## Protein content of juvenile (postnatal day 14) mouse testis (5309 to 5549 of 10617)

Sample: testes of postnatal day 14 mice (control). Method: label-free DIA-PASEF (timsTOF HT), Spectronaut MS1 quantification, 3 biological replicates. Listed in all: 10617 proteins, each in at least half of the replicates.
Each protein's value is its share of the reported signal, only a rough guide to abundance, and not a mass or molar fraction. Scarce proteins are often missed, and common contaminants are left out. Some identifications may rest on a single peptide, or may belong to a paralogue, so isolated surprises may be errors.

| gene name | protein id | protein | amount (ppm) |
| --- | --- | --- | --- |
| Smarcad1 | Q04692 | SWI/SNF-related matrix-associated actin-dependent regulator of chromatin subfamily A containing DEAD/H box 1 | 29 |
| Tomm40 | Q9QYA2 | Mitochondrial import receptor subunit TOM40 homolog | 29 |
| Scap | Q6GQT6 | Sterol regulatory element-binding protein cleavage-activating protein | 29 |
| Szrd1 | Q6NXN1 | SUZ RNA-binding domain-containing | 29 |
| Pus1 | Q9WU56 | Pseudouridylate synthase 1 homolog | 29 |
| Znf219 | Q6IQX8 | Zinc finger protein 219 | 29 |
| Rest | Q8VIG1 | RE1-silencing transcription factor | 29 |
| Copz2 | Q9JHH9 | Coatomer subunit zeta-2 | 29 |
| Nifk | Q91VE6 | MKI67 FHA domain-interacting nucleolar phosphoprotein | 29 |
| Emc7 | Q9EP72 | Endoplasmic reticulum membrane protein complex subunit 7 | 29 |
| Nop16 | Q9CPT5 | Nucleolar protein 16 | 29 |
| Fam50a | Q9WV03 | Protein FAM50A | 29 |
| Noct | O35710 | Nocturnin | 29 |
| Tubgcp6 | G5E8P0 | Gamma-tubulin complex component 6 | 29 |
| Rufy2 | Q8R4C2 | RUN and FYVE domain-containing protein 2 | 29 |
| Naf1 | E9QJT2 | H/ACA ribonucleoprotein complex non-core subunit NAF1 | 29 |
| Ift43 | Q9DA69 | Intraflagellar transport protein 43 homolog | 29 |
| Mast2 | E9QLW6 | non-specific serine/threonine protein kinase | 29 |
| Ppp6r2 | Q8R3Q2 | Serine/threonine-protein phosphatase 6 regulatory subunit 2 | 29 |
| Tmed1 | Q3V009 | Transmembrane emp24 domain-containing protein 1 | 29 |
| Pmf1 | Q9CPV5 | Polyamine-modulated factor 1 | 29 |
| Tprkb | Q8QZZ7 | EKC/KEOPS complex subunit Tprkb | 29 |
| Hus1 | Q8BQY8 | Checkpoint protein HUS1 | 29 |
| Lypd10 | Q810N3 | Ly6/PLAUR domain-containing 10 | 29 |
| Rif1 | Q6PR54 | Telomere-associated protein RIF1 | 29 |
| Naa38 | Q9D2U5 | N-alpha-acetyltransferase 38, NatC auxiliary subunit | 29 |
| Zbtb34 | A2ATY4 | Zinc finger and BTB domain-containing 34 | 29 |
| Imp4 | Q8VHZ7 | U3 small nucleolar ribonucleoprotein protein IMP4 | 29 |
| Prdm2 | A2A7B5 | PR domain-containing 2, with ZNF domain | 29 |
| Tars3 | Q8BLY2 | Threonine--tRNA ligase 2, cytoplasmic | 29 |
| Limd2 | Q8BGB5 | LIM domain-containing protein 2 | 29 |
| Rrp15 | Q9CYX7 | RRP15-like protein | 29 |
| Lurap1 | Q9D6I9 | Leucine rich adaptor protein 1 | 29 |
| Ufsp2 | Q99K23 | Ufm1-specific protease 2 | 29 |
| Arhgef10 | Q8C033 | Rho guanine nucleotide exchange factor 10 | 29 |
| Ndufb3 | Q9CQZ6 | NADH dehydrogenase [ubiquinone] 1 beta subcomplex subunit 3 | 29 |
| Gcfc2 | Q8BKT3 | Intron Large complex component GCFC2 | 29 |
| Chek1 | O35280 | Serine/threonine-protein kinase Chk1 | 29 |
| Nhlrc3 | Q8CCH2 | NHL repeat-containing protein 3 | 29 |
| Mpnd | Q3TV65 | MPN domain-containing protein | 29 |
| Gins3 | Q9CY94 | DNA replication complex GINS protein PSF3 | 29 |
| Pithd1 | Q8BWR2 | PITH domain-containing protein 1 | 29 |
| Itm2b | O89051 | Integral membrane protein 2B | 29 |
| Scfd2 | Q8BTY8 | Sec1 family domain-containing protein 2 | 29 |
| Ptpn9 | O35239 | Tyrosine-protein phosphatase non-receptor type 9 | 29 |
| Ogfod3 | Q9D136 | 2-oxoglutarate and iron-dependent oxygenase domain-containing protein 3 | 29 |
| Prkdc | P97313 | DNA-dependent protein kinase catalytic subunit | 29 |
| Sos1 | Q62245 | Son of sevenless homolog 1 | 29 |
| Ddr1 | Q03146 | Epithelial discoidin domain-containing receptor 1 | 29 |
| Ate1 | Q9Z2A5 | Arginyl-tRNA--protein transferase 1 | 29 |
| Serpina7 | P61939 | Thyroxine-binding globulin | 29 |
| Sec61g | P60060 | Protein transport protein Sec61 subunit gamma | 29 |
| Klhl42 | Q8BFQ9 | Kelch-like protein 42 | 29 |
| Ercc6 | F8VPZ5 | DNA excision repair protein ERCC-6 | 29 |
| Tasor | Q69ZR9 | Protein TASOR | 29 |
| Krt19 | P19001 | Keratin, type I cytoskeletal 19 | 29 |
| Cenpp | Q9CZ92 | Centromere protein P | 29 |
| Lrrc46 | Q9DAP0 | Leucine-rich repeat-containing protein 46 | 29 |
| Spata33 | Q8C624 | Spermatogenesis-associated protein 33 | 29 |
| Trim27 | Q62158 | Zinc finger protein RFP | 29 |
| Dnajc17 | Q91WT4 | DnaJ homolog subfamily C member 17 | 29 |
| Atp8a1 | A0A0M3HEP7 | Phospholipid-transporting ATPase | 29 |
| Ddx50 | Q99MJ9 | ATP-dependent RNA helicase DDX50 | 29 |
| Pelp1 | Q9DBD5 | Proline-, glutamic acid- and leucine-rich protein 1 | 29 |
| Casp8 | O89110 | Caspase-8 | 29 |
| Hif1an | Q8BLR9 | Hypoxia-inducible factor 1-alpha inhibitor | 29 |
| Aasdh | Q80WC9 | Beta-alanine-activating enzyme | 29 |
| Suv39h2 | A0A0R4J074 | Histone-lysine N-methyltransferase | 29 |
| Ciao3 | Q7TMW6 | Cytosolic iron-sulfur assembly component 3 | 29 |
| Eri1 | Q7TMF2 | 3'-5' exoribonuclease 1 | 29 |
| Trpd52l3 | Q9CQ14 | Tumor protein D52-like 3 | 29 |
| Sipa1 | E9Q0Y4 | Signal-induced proliferation-associated protein 1 | 29 |
| Khdrbs2 | Q9WU01 | KH domain-containing, RNA-binding, signal transduction-associated protein 2 | 29 |
| Ndufaf3 | Q9JKL4 | NADH dehydrogenase [ubiquinone] 1 alpha subcomplex assembly factor 3 | 29 |
| Crebrf | Q8CDG5 | CREB3 regulatory factor | 29 |
| Xpo7 | Q9EPK7 | Exportin-7 | 29 |
| Rps6ka4 | Q9Z2B9 | Ribosomal protein S6 kinase alpha-4 | 29 |
| Slc25a23 | Q6GQS1 | Mitochondrial adenyl nucleotide antiporter SLC25A23 | 29 |
| Zbtb20 | Q8K0L9 | Zinc finger and BTB domain-containing protein 20 | 29 |
| Mindy1 | Q76LS9 | Ubiquitin carboxyl-terminal hydrolase MINDY-1 | 29 |
| Tle1 | Q5SQA2 | Transducin-like enhancer protein 1 | 29 |
| Ighv1-81 | A0A075B5Y4 | Immunoglobulin heavy variable 1-81 | 29 |
| Crym | O54983 | Ketimine reductase mu-crystallin | 29 |
| Wdr44 | Q6NVE8 | WD repeat-containing protein 44 | 29 |
| Tnrc6c | B7ZC94 | Trinucleotide repeat-containing gene 6C protein | 29 |
| Utp18 | Q5SSI6 | U3 small nucleolar RNA-associated protein 18 homolog | 29 |
| Znf593 | Q9DB42 | Zinc finger protein 593 | 29 |
| Eno3 | P21550 | Beta-enolase | 29 |
| Triobp | Q99KW3 | TRIO and F-actin-binding protein | 29 |
| Ptpn4 | Q9WU22 | Tyrosine-protein phosphatase non-receptor type 4 | 29 |
| Phospho2 | Q9D9M5 | Pyridoxal phosphate phosphatase PHOSPHO2 | 29 |
| Cep85 | Q8BMK0 | Centrosomal protein of 85 kDa | 29 |
| Cr1l | Q64735 | Complement component receptor 1-like protein | 28 |
| Cfp | P11680 | Properdin | 28 |
| Mindy3 | Q9CV28 | Ubiquitin carboxyl-terminal hydrolase MINDY-3 | 28 |
| Fkbp14 | P59024 | Peptidyl-prolyl cis-trans isomerase FKBP14 | 28 |
| Mpdz | Q8VBX6 | Multiple PDZ domain protein | 28 |
| Tmem14c | Q9CQN6 | Transmembrane protein 14C | 28 |
| Dnajc21 | E9Q8D0 | DnaJ homolog subfamily C member 21 | 28 |
| Rogdi | Q3TDK6 | Protein rogdi homolog | 28 |
| Atp5mj | P56379 | ATP synthase F(0) complex subunit j, mitochondrial | 28 |
| Pola1 | P33609 | DNA polymerase alpha catalytic subunit | 28 |
| Tex11 | Q14AT2 | Testis-expressed protein 11 | 28 |
| Cc2d1b | Q8BRN9 | Coiled-coil and C2 domain-containing protein 1B | 28 |
| Ccdc170 | D3YXL0 | Coiled-coil domain-containing 170 | 28 |
| Nol7 | Q9D7Z3 | U3 small nucleolar RNA-associated protein NOL7 | 28 |
| Faap100 | A2ACJ2 | Fanconi anemia core complex-associated protein 100 | 28 |
| Mettl15 | Q9DCL4 | 12S rRNA N(4)-cytidine methyltransferase METTL15 | 28 |
| Ndufb9 | Q9CQJ8 | NADH dehydrogenase [ubiquinone] 1 beta subcomplex subunit 9 | 28 |
| Clcn6 | O35454 | H(+)/Cl(-) exchange transporter 6 | 28 |
| Prcc | Q9EQC8 | Papillary Renal Cell carcinoma (Translocation-associated) | 28 |
| Axl | Q6PE80 | receptor protein-tyrosine kinase | 28 |
| Rcor1 | Q8CFE3 | REST corepressor 1 | 28 |
| Prkab2 | Q6PAM0 | 5'-AMP-activated protein kinase subunit beta-2 | 28 |
| Tgfbrap1 | Q3UR70 | Transforming growth factor-beta receptor-associated protein 1 | 28 |
| Epn2 | Q8CHU3 | Epsin-2 | 28 |
| Kdm5c | P41230 | Lysine-specific demethylase 5C | 28 |
| Bicra | F8VPZ9 | BRD4-interacting chromatin-remodeling complex-associated protein | 28 |
| Snx29 | Q9D3S3 | Sorting nexin-29 | 28 |
| Csdc2 | Q91YQ3 | Cold shock domain-containing protein C2 | 28 |
| Maea | Q4VC33 | E3 ubiquitin-protein transferase MAEA | 28 |
| Pold3 | Q9EQ28 | DNA polymerase delta subunit 3 | 28 |
| Commd6 | Q3V4B5 | COMM domain-containing protein 6 | 28 |
| Prcp | Q7TMR0 | Lysosomal Pro-X carboxypeptidase | 28 |
| Sdhc | Q9CZB0 | Succinate dehydrogenase cytochrome b560 subunit, mitochondrial | 28 |
| Gtpbp4 | Q99ME9 | GTP-binding protein 4 | 28 |
| Lsm1 | Q8VC85 | U6 snRNA-associated Sm-like protein LSm1 | 28 |
| Ift70a1 | Q99J38 | Intraflagellar transport protein 70A1 | 28 |
| Mrpl49 | Q9CQ40 | Large ribosomal subunit protein mL49 | 28 |
| Elmo1 | Q8BPU7 | Engulfment and cell motility protein 1 | 28 |
| Fancg | Q9EQR6 | Fanconi anemia group G protein homolog | 28 |
| Prrx1 | G3UZ44 | Paired mesoderm homeobox protein 1 | 28 |
| Bicral | Q8CHH5 | BRD4-interacting chromatin-remodeling complex-associated protein-like | 28 |
| Rwdd4 | Q9CPR1 | RWD domain-containing protein 4 | 28 |
| Spice1 | Q8C804 | Spindle and centriole-associated protein 1 | 28 |
| Agap1 | Q8BXK8 | Arf-GAP with GTPase, ANK repeat and PH domain-containing protein 1 | 28 |
| Ptpn21 | Q62136 | Tyrosine-protein phosphatase non-receptor type 21 | 28 |
| Cul7 | Q8VE73 | Cullin-7 | 28 |
| Ube4a | G3X9Y5 | Ubiquitin conjugation factor E4 A | 28 |
| Ndufaf7 | Q9CWG8 | Protein arginine methyltransferase NDUFAF7, mitochondrial | 28 |
| Odr4 | Q4PJX1 | Protein odr-4 homolog | 28 |
| Maob | Q8BW75 | Amine oxidase [flavin-containing] B | 28 |
| Haus4 | Q8BFT2 | HAUS augmin-like complex subunit 4 | 28 |
| Trappc2 | Q9CQP2 | Trafficking protein particle complex subunit 2 | 28 |
| Eps8 | Q08509 | Epidermal growth factor receptor kinase substrate 8 | 28 |
| Zfand5 | O88878 | AN1-type zinc finger protein 5 | 28 |
| Syne3 | Q4FZC9 | Nesprin-3 | 28 |
| Sidt2 | Q8CIF6 | SID1 transmembrane family member 2 | 28 |
| Fnbp4 | Q6ZQ03 | Formin-binding protein 4 | 28 |
| Gon4l | Q9DB00 | GON-4-like protein | 28 |
| Ercc4 | Q9QZD4 | DNA repair endonuclease XPF | 28 |
| Alkbh5 | Q3TSG4 | RNA demethylase ALKBH5 | 28 |
| Rab34 | Q0PD20 | Ras-related protein Rab-34 | 28 |
| Akr1c14 | Q91WT7 | 3-alpha-hydroxysteroid dehydrogenase type 1 | 28 |
| Ar | P19091 | Androgen receptor | 28 |
| Nxt1 | Q9QZV9 | NTF2-related export protein 1 | 28 |
| Snx17 | Q8BVL3 | Sorting nexin-17 | 28 |
| Wdr46 | Q9Z0H1 | WD repeat-containing protein 46 | 28 |
| Pou2f1 | A0A0R4J1Z4 | POU domain protein | 28 |
| Dcun1d4 | Q8CCA0 | DCN1-like protein 4 | 28 |
| Kdm1b | Q8CIG3 | Lysine-specific histone demethylase 1B | 28 |
| Sh3pxd2a | O89032 | SH3 and PX domain-containing protein 2A | 28 |
| Mrps35 | A0A0R4J0L6 | 28S ribosomal protein S35, mitochondrial | 28 |
| Iba57 | Q8CAK1 | Iron-sulfur cluster assembly factor IBA57, mitochondrial | 28 |
| Bicc1 | Q99MQ1 | Protein bicaudal C homolog 1 | 28 |
| Gbp7 | Q91Z40 | Guanylate-binding protein 7 | 28 |
| Utp6 | Q8VCY6 | U3 small nucleolar RNA-associated protein 6 homolog | 28 |
| Tnk2 | A0A5F8MPC4 | non-specific protein-tyrosine kinase | 28 |
| Setd6 | Q9CWY3 | N-lysine methyltransferase SETD6 | 28 |
| Ankrd13d | Q6PD24 | Ankyrin repeat domain-containing protein 13D | 28 |
| Bmpr2 | O35607 | Bone morphogenetic protein receptor type-2 | 28 |
| Ppp1r10 | Q80W00 | Serine/threonine-protein phosphatase 1 regulatory subunit 10 | 28 |
| Dock1 | Q8BUR4 | Dedicator of cytokinesis protein 1 | 28 |
| Arhgef10l | A2AWP8 | Rho guanine nucleotide exchange factor 10-like protein | 28 |
| Ephx1 | Q9D379 | Epoxide hydrolase 1 | 28 |
| Stard7 | Q8BXP7 | StAR-related lipid transfer protein 7, mitochondrial | 28 |
| Phlpp2 | Q8BXA7 | PH domain leucine-rich repeat-containing protein phosphatase 2 | 28 |
| Eif2ak3 | Q9Z2B5 | Eukaryotic translation initiation factor 2-alpha kinase 3 | 28 |
| Cblb | Q3TTA7 | E3 ubiquitin-protein ligase CBL-B | 28 |
| Zc3h4 | Q6ZPZ3 | Zinc finger CCCH domain-containing protein 4 | 28 |
| Atg5 | Q99J83 | Autophagy protein 5 | 28 |
| Eya3 | Q6P4T3 | Eyes absent homolog | 28 |
| Igkv6-17 | A0A140T8Q3 | Immunoglobulin kappa chain variable 6-17 | 28 |
| Ank1 | Q02357 | Ankyrin-1 | 28 |
| Pck1 | Q9Z2V4 | Phosphoenolpyruvate carboxykinase, cytosolic [GTP] | 28 |
| Ptk2 | P34152 | Focal adhesion kinase 1 | 28 |
| Zhx3 | Q8C0Q2 | Zinc fingers and homeoboxes protein 3 | 28 |
| Znf148 | Q61624 | Zinc finger protein 148 | 28 |
| Ppl | Q9R269 | Periplakin | 28 |
| Pelo | Q80X73 | Protein pelota homolog | 28 |
| Fdx2 | Q9CPW2 | Ferredoxin-2, mitochondrial | 27 |
| Q91WE4 | Q91WE4 | UPF0729 protein C18orf32 homolog | 27 |
| Ttc39b | Q8BYY4 | Tetratricopeptide repeat protein 39B | 27 |
| Mettl18 | Q9CZ09 | Histidine protein methyltransferase 1 homolog | 27 |
| Tnpo2 | E9PV58 | Transportin-2 | 27 |
| Kbtbd2 | G3X9X1 | Kelch repeat and BTB domain-containing protein 2 | 27 |
| Myo10 | F8VQB6 | Unconventional myosin-X | 27 |
| Pglyrp2 | Q8VCS0 | N-acetylmuramoyl-L-alanine amidase | 27 |
| Pxk | Q8BX57 | PX domain-containing protein kinase-like protein | 27 |
| Cdc37l1 | Q9CZP7 | Hsp90 co-chaperone Cdc37-like 1 | 27 |
| Igkv9-120 | P01639 | Immunoglobulin kappa chain variable 9-120 | 27 |
| Znf654 | Q9DAU9 | Zinc finger protein 654 | 27 |
| Plekhf2 | Q91WB4 | Pleckstrin homology domain-containing family F member 2 | 27 |
| R3hdm1 | E9Q9Q2 | R3H domain-containing 1 | 27 |
| Atpaf2 | Q91YY4 | ATP synthase mitochondrial F1 complex assembly factor 2 | 27 |
| Sars2 | Q9JJL8 | Serine--tRNA ligase, mitochondrial | 27 |
| Bloc1s2 | Q9CWG9 | Biogenesis of lysosome-related organelles complex 1 subunit 2 | 27 |
| Prkag1 | O54950 | 5'-AMP-activated protein kinase subunit gamma-1 | 27 |
| Mprip | P97434 | Myosin phosphatase Rho-interacting protein | 27 |
| Dars2 | Q8BIP0 | Aspartate--tRNA ligase, mitochondrial | 27 |
| F13b | Q07968 | Coagulation factor XIII B chain | 27 |
| Znf598 | Q80YR4 | E3 ubiquitin-protein ligase ZNF598 | 27 |
| Taf4b | A0A3Q4EGS4 | Transcription initiation factor TFIID subunit 4B | 27 |
| Wdr45 | Q91VM3 | WD repeat domain phosphoinositide-interacting protein 4 | 27 |
| Jakmip1 | Q8BVL9 | Janus kinase and microtubule-interacting protein 1 | 27 |
| Sprtn | G3X912 | DNA-dependent metalloprotease SPRTN | 27 |
| Nob1 | Q8BW10 | RNA-binding protein NOB1 | 27 |
| Gmeb2 | P58929 | Glucocorticoid modulatory element-binding protein 2 | 27 |
| Naa40 | Q8VE10 | N-alpha-acetyltransferase 40 | 27 |
| Nup50 | Q9JIH2 | Nuclear pore complex protein Nup50 | 27 |
| Dhdh | Q9DBB8 | Trans-1,2-dihydrobenzene-1,2-diol dehydrogenase | 27 |
| Nup155 | Q99P88 | Nuclear pore complex protein Nup155 | 27 |
| Plekha6 | Q7TQG1 | Pleckstrin homology domain-containing family A member 6 | 27 |
| Rimklb | Q80WS1 | Beta-citrylglutamate synthase B | 27 |
| Nsmce3 | Q9CPR8 | Non-structural maintenance of chromosomes element 3 homolog | 27 |
| Gltp | Q9JL62 | Glycolipid transfer protein | 27 |
| Abhd3 | Q91ZH7 | Phospholipase ABHD3 | 27 |
| Ripk2 | P58801 | Receptor-interacting serine/threonine-protein kinase 2 | 27 |
| mt-Nd3 | P03899 | NADH-ubiquinone oxidoreductase chain 3 | 27 |
| Selenoo | Q9DBC0 | Protein adenylyltransferase SelO, mitochondrial | 27 |
| Phactr4 | Q501J7 | Phosphatase and actin regulator 4 | 27 |
| Jtb | O88824 | Protein JTB | 27 |
| Lias | Q99M04 | Lipoyl synthase, mitochondrial | 27 |
| Vps39 | Q8R5L3 | Vam6/Vps39-like protein | 27 |
| Kctd9 | E9PUA6 | BTB/POZ domain-containing protein KCTD9 | 27 |
| Ppfibp1 | Q8C8U0 | Liprin-beta-1 | 27 |
| Plekho1 | Q9JIY0 | Pleckstrin homology domain-containing family O member 1 | 27 |
| Rgs22 | G3UYX5 | Regulator of G-protein signaling 22 | 27 |
| Pcif1 | P59114 | mRNA (2'-O-methyladenosine-N(6)-)-methyltransferase | 27 |
| Slc25a44 | Q8BGF9 | Solute carrier family 25 member 44 | 27 |
| Tubgcp3 | P58854 | Gamma-tubulin complex component 3 | 27 |